Mycolicibacterium smegmatis MSMEG_6518, Uncharacterized protein MSMEG_6518/MSMEI_6344 [A0R6E3]

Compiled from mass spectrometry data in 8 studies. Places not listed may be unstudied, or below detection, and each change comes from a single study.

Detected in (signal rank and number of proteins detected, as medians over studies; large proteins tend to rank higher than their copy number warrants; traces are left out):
- cultured cells: no. 110 of 2800 (7 studies, 50 to 880)

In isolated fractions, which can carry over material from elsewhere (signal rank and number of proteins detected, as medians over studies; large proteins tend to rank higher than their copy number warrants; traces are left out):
- cultured cells, ribosomes: no. 150 of 3100 (1 study)
- cultured cells, soluble fraction: no. 310 of 1600 (1 study)